== Mnd1 – Meiotic nuclear division protein 1 homolog, Mus musculus ==

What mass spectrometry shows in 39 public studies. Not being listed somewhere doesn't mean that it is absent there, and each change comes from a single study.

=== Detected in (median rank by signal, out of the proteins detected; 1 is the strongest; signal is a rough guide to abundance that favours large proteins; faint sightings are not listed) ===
Pfa1 cells: no. 800 of 4100 (1 study)
LM3 cells: no. 2000 of 5800 (1 study)
CGR8 cells: no. 2500 of 6000 (1 study)
spermatogonia: no. 2600 of 5900 (2 studies, 1700 to 3500)
BV-2 cells: no. 2800 of 6100 (2 studies, 1700 to 3800)
embryonic stem cells: no. 2700 of 5400 (10 studies, middle half 2500 to 3100)
spermatocytes: no. 3600 of 7000 (1 study)
retinal progenitor cells: no. 3000 of 4700 (1 study)
NIH-3T3 cells: no. 3400 of 5700 (1 study)
embryonic fibroblasts: no. 3900 of 7700 (1 study)
pluripotent stem cells: no. 3800 of 7000 (1 study)
testis: no. 4200 of 8400 (3 studies, 1900 to 5600)
round spermatids: no. 3900 of 7000 (1 study)
neuroblastoma tumor: no. 4900 of 8200 (2 studies, 3300 to 6500)
ML-1 cells: no. 4800 of 7000 (1 study)
embryo head: no. 5000 of 7400 (1 study)
B16-F10 cells: no. 5100 of 7400 (1 study)
MIN6 cells: no. 5500 of 8300 (1 study)
blood progenitor cells: no. 5600 of 8300 (1 study)

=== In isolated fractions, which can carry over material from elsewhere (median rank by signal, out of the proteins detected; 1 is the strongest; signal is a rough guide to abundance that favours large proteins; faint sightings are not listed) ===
embryonic stem cells, nucleus: no. 1300 of 4900 (2 studies, 740 to 1800)

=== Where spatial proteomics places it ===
nuclear chromatin: E14TG2a cells
chromatin: E14TG2a cells

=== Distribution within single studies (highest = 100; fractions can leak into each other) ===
fractions of neural stem cells: nucleus 100, cytosol 41, whole 39

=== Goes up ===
72 h of epiblast-like cell induction vs untreated — mouse embryonic stem cells (E14TG2a) differentiated towards epiblast-like cells — 1.6× (n=4)
zygotene vs leptotene spermatocytes — sorted male germ cells from mouse testis — 1.5× (n=3)
early pachytene vs zygotene spermatocytes — sorted male germ cells from mouse testis — 2.5× (n=3)

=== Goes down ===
CD3/CD28 activation for 48 h vs non-stimulated, empty vector — primary CD4+ T cells from mice transduced with an empty vector — 1.5× (n=4)
Ctu1 knockout vs control, both with 50 nM rapamycin — mouse EPP2 pancreatic cancer cells with doxycycline-induced Cas9 — 2.8× (n=5)
Elp3 knockout vs control, both with 50 nM rapamycin — mouse EPP2 pancreatic cancer cells with doxycycline-induced Cas9 — 4.3× (n=5)
50 nM rapamycin (40 h) vs DMSO in Ctu1 knockout cells — mouse EPP2 pancreatic cancer cells with doxycycline-induced Cas9 — 2× (n=5)
50 nM rapamycin (40 h) vs DMSO in Elp3 knockout cells — mouse EPP2 pancreatic cancer cells with doxycycline-induced Cas9 — 2.3× (n=5)
LPS vs untreated, in ROSA control knockout cells — RAW264.7-Dox-Cas9 mouse macrophage cells with Cas9 induced by doxycycline — 2× (n=3)
early diplotene vs late pachytene spermatocytes — sorted male germ cells from mouse testis — 1.9× (n=3)
Stra8-Cre Rnu11 (U11 snRNA) knockout vs control — testes of postnatal day 14 mice — 1.7× (n=3)
pathogenic Th2 (TSLP + anti-GITR) vs classical Th2 polarisation, in HDAC1 knockout cells — in vitro polarised CD4+ T cells from spleen and lymph nodes of mice — 1.6× (n=4)

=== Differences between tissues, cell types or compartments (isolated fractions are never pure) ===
nucleus vs whole cell input — mouse neural stem cells — 2.4× higher (n=4)
nucleus vs cytosol — mouse neural stem cells — 2.3× higher (n=4)